**Protein content of anterior presomitic mesoderm in E10.5 mouse embryo tails (1 to 442 of 7518)**

Tails of mouse embryos at embryonic day 10.5 were cut into the posterior presomitic mesoderm, the anterior presomitic mesoderm and the most recently formed somites. Tissue from several embryos was pooled for each region. This page covers the anterior presomitic mesoderm, where cells are being patterned into the next somites under opposing Wnt/FGF and retinoic acid gradients.

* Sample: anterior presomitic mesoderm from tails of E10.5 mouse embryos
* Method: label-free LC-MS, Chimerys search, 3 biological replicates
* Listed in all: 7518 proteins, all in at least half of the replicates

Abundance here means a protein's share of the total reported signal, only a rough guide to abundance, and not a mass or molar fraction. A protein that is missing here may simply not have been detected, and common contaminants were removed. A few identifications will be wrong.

Symbol	Share (%)
Actg1	2.4
LOC665622	1.4
Eef1a1	1.4
Tubb5	1.2
Hist2h4	1.1
Eef2	1.1
Hspa8	0.98
EG433182	0.95
Hsp90ab1	0.93
Hsp90aa1	0.9
Pkm	0.9
Hbb-y	0.85
Hba-x	0.81
H2ax	0.8
Tuba1c	0.75
H3c14	0.73
Gapdh	0.64
Ppia	0.59
Ldha	0.54
Myh9	0.53
Q9CY06	0.46
Ncl	0.45
Hbb-bh1	0.45
Hspd1	0.43
Hnrnpa1	0.42
Hsp90b1	0.42
Ptma	0.39
Hspa5	0.38
Ywhae	0.38
Pgk1	0.38
Rpl4	0.38
Hnrnpa2b1	0.38
H1f2	0.37
Pdia3	0.37
Hnrnpk	0.36
Vcp	0.36
Hnrnpm	0.35
Hnrnpu	0.35
Hnrnpa3	0.35
Npm1	0.35
Ddx5	0.32
Eif4a1	0.32
Flna	0.32
Fasn	0.3
Hist2h2aa1	0.29
Gm20390	0.29
Atp5f1b	0.29
Rpl7	0.29
Rps3a	0.29
Prdx1	0.28
Tkt	0.28
Aldoa	0.27
Rack1	0.26
Rps4x	0.26
Cct8	0.26
Rps3	0.26
Rpl6	0.26
Atp5f1a	0.25
Rps8	0.25
Eef1g	0.25
Rpl3	0.25
Vim	0.24
Sfpq	0.24
Rpl7a	0.24
Dync1h1	0.24
Cct3	0.24
Lmnb1	0.23
Tpi1	0.23
Ywhaz	0.22
Fn1	0.22
Rps9	0.22
Serpinh1	0.22
Cltc	0.22
Cct4	0.21
Rps11	0.21
Rpsa	0.21
Pgam1	0.21
P4hb	0.21
Alb	0.2
Ddx3x	0.2
Cct5	0.2
Rps2	0.2
Q3THJ6	0.2
Dlgap5	0.2
Tcp1	0.2
Rps18-ps6	0.19
Hmgb1	0.19
Rplp0	0.19
Cct6a	0.19
Nasp	0.19
Rpl8	0.19
Slc25a4	0.18
Stip1	0.18
Cct2	0.18
Cct7	0.18
Eif3a	0.18
Hspa4	0.18
Rpl13	0.18
Calr	0.18
Dpysl2	0.18
Hnrnph1	0.18
Fscn1	0.18
Fkbp4	0.18
Actn4	0.17
Rpl5	0.17
Dhx9	0.17
Ddx39b	0.16
Pcbp1	0.16
Ahcy	0.16
Hbbt1	0.16
Uba1	0.16
Myh10	0.16
Hnrnpab	0.16
Hspa9	0.16
Tpm1	0.16
Trim28	0.15
Igf2bp1	0.15
Mdh2	0.15
Rps7	0.15
Rpl10a	0.15
Dnah11	0.15
Nono	0.15
Pcna	0.15
Prdx2	0.15
Pabpc1	0.14
Hspe1	0.14
Rps6	0.14
Rps19	0.14
Cfl1	0.14
Ipo5	0.14
H1-5	0.14
Rps12	0.14
Rpl23a-ps3	0.14
Arfgef1	0.14
Trap1	0.14
Pfn1	0.14
Kpnb1	0.13
Hmgb2	0.13
Hnrnpc	0.13
Ptk7	0.13
Rps13	0.13
Rpl18	0.13
Rpl18a	0.13
Ran	0.13
Hnrnpl	0.13
Eftud2	0.13
Set	0.13
Mybbp1a	0.13
Gdi2	0.13
Acly	0.13
Rpl27	0.13
Pdia4	0.13
Rpl14	0.12
Ppp2r1a	0.12
Rpl31	0.12
Gm10020	0.12
Afp	0.12
Pa2g4	0.12
Rpl36-ps3	0.12
Eprs1	0.12
Rpl13a	0.12
Kxd1	0.12
Rpl12	0.12
Cand1	0.12
Fras1	0.12
Calm3	0.12
Rps20	0.12
Msn	0.11
Eif4a3	0.11
Prpf8	0.11
Nedd4	0.11
Igfbp3	0.11
Prmt1	0.11
Rps16	0.11
Cad	0.11
Matr3	0.11
Rpl32	0.11
Eif4g1	0.11
Rps15a	0.11
Rpl17	0.11
Nap1l1	0.11
rps14	0.11
Got2	0.11
Serbp1	0.1
Sptan1	0.1
Impdh2	0.1
Ywhaq	0.1
Ddb1	0.1
Top2a	0.1
Rpl24	0.099
Rpl23	0.099
Gpi	0.099
Rps10	0.098
Mcm3	0.098
Hnrnpf	0.097
Rpl21	0.096
Hsph1	0.095
Snrnp200	0.094
Vars	0.094
Rpl27a	0.094
Mcm6	0.093
Eif3c	0.092
Cse1l	0.091
Mif	0.091
Rpl9	0.091
Flnb	0.091
Chd4	0.089
Myl6	0.088
Ganab	0.088
Eif3b	0.088
Rpl29	0.088
Eef1b	0.086
Tpm3	0.086
Rps17	0.086
Pitrm1	0.085
Srsf1	0.084
Hyou1	0.084
Caprin1	0.083
Psmd2	0.083
Dars	0.083
Ptbp1	0.083
G3bp1	0.083
Mcm7	0.083
Mcm2	0.083
Tpt1	0.083
Rplp2	0.082
Ssb	0.082
Rpl34	0.082
Rbbp7	0.081
Gcn1	0.081
Cs	0.08
Tpr	0.08
Pdia6	0.08
Rps27	0.08
Syncrip	0.079
Khsrp	0.079
Mthfd1	0.079
Rcc2	0.079
Anp32a	0.078
Fubp1	0.078
Sptbn1	0.077
Pabpc4	0.077
Atic	0.077
Mcm5	0.076
Ranbp1	0.076
Ybx1	0.076
Arf1	0.076
Rpl35	0.075
Akr1b1	0.075
Ptms	0.075
Dhx15	0.075
Tardbp	0.074
Rbmxl1	0.074
Sf3b1	0.074
Rps5	0.074
Paics	0.074
Sf3b3	0.074
Srsf3	0.074
Kars	0.073
Hnrnpd	0.073
Tln1	0.072
Eif2s3x	0.072
Rpl19	0.072
Eef1d	0.072
Tuba4a	0.072
Rps25	0.072
Rps23	0.071
Snd1	0.071
Pfkl	0.071
Eno3	0.071
Mki67	0.07
Rpl35a	0.07
Srrm2	0.07
Dnmt1	0.07
Mcm4	0.069
Stau2	0.069
Gart	0.068
Ddx21	0.068
Actn1	0.068
Bzw1	0.068
Ppib	0.068
Prdx6	0.067
Phb1	0.067
Sod1	0.067
Rps24	0.066
Supt16	0.066
Q3UK30	0.066
Xpo1	0.066
Eif3l	0.066
Rpl26	0.066
Phb2	0.065
Numa1	0.065
Ppp1ca	0.064
Lrpprc	0.064
Rrm1	0.064
Canx	0.064
Epb41l2	0.064
Ddx17	0.064
Sf3b2	0.064
Tufm	0.064
Psmc2	0.063
Hdlbp	0.063
Rpl30	0.063
St13	0.062
Smarca5	0.062
Arhgdia	0.062
Idh2	0.062
Stmn1	0.062
Atp2a2	0.061
Ruvbl2	0.061
Top1	0.061
Ywhag	0.061
Parp1	0.06
Rpl11	0.06
Ppp3cb	0.06
Atp1a1	0.059
Igf2bp3	0.059
H1-4	0.059
Elavl1	0.059
Sdha	0.059
Prpf19	0.058
Iars1	0.058
Pgd	0.058
Eif2s1	0.058
Csde1	0.058
Psma1	0.057
Ptges3	0.057
Sf3a1	0.057
Psma6	0.057
Aco2	0.057
Copa	0.057
Ddx1	0.057
Phgdh	0.057
Rars1	0.057
Rpl37a	0.057
Ssrp1	0.057
Slc25a3	0.056
Psat1	0.056
Cbx3	0.056
Eif3e	0.056
Cycs	0.056
Nap1l4	0.056
Naa15	0.056
Nudc	0.055
Pebp1	0.055
Hspg2	0.055
Shmt2	0.054
Taldo1	0.054
Tpp2	0.054
Psmd1	0.054
Psmc6	0.054
Smarcc1	0.054
Psmd3	0.054
Txn	0.054
Strap	0.054
Rangap1	0.054
Cand2	0.054
Ipo7	0.054
Myl12b	0.053
Nes	0.053
Smc2	0.053
Nup93	0.053
Ezr	0.053
Psmc3	0.053
Psmd11	0.053
Vcl	0.053
Nop56	0.053
Anp32b	0.053
Fbl	0.053
Ppa1	0.053
Huwe1	0.052
Psip1	0.052
G3bp2	0.052
Rpl22	0.052
Gmps	0.052
Fkbp3	0.052
Tagln2	0.052
Psmd13	0.052
Cdk1	0.052
Tln2	0.052
Vdac1	0.051
Mdh1	0.051
Oat	0.051
Psmc5	0.051
Prep	0.051
Srsf2	0.051
Hmgcs1	0.051
Rps21	0.05
Tpm4	0.05
Qars1	0.05
Rpn1	0.05
Copb2	0.05
Ywhah	0.05
Psma7	0.05
Rtcb	0.05
Srsf7	0.05
Rhoa	0.05
Kpna2	0.049
Srsf6	0.049
Ilf3	0.049
H1-1	0.049
Psmb5	0.049
Slc25a5	0.049
Snrpb	0.049
Idh1	0.049
Ranbp2	0.049
Ppid	0.049
Marcksl1	0.049
Hnrnpa0	0.049
Gtf2i	0.049
Septin11	0.048
Smarca4	0.048
Adh5	0.048
Septin2	0.047
Igf2r	0.047
Smc4	0.047
Copb1	0.047
Aars1	0.047
Krt8	0.047
Sae1	0.047
Psmd6	0.047
Eif3i	0.047
Rpl28	0.046
Gm20425	0.046
Rbm3	0.046
Pcbp2	0.046
Raly	0.046
Hk2	0.046
Dpysl5	0.045
Eif3d	0.045
Naca	0.045
Rps29	0.045
Snrnp70	0.045
Srm	0.045
Glg1	0.045
Itgb1	0.045
Rpl38	0.045
Ruvbl1	0.045
Snrpd2	0.045
Pfas	0.045
Xpo5	0.044
Uqcrc2	0.044

Embryonic globins (Hba-x, Hbb-y, Hbb-bh1) rank high, which reflects primitive erythrocytes circulating in the embryonic tissue rather than mesoderm itself. The rest of the top is dominated by cytoskeletal, chaperone, glycolytic and chromatin proteins typical of rapidly dividing embryonic cells.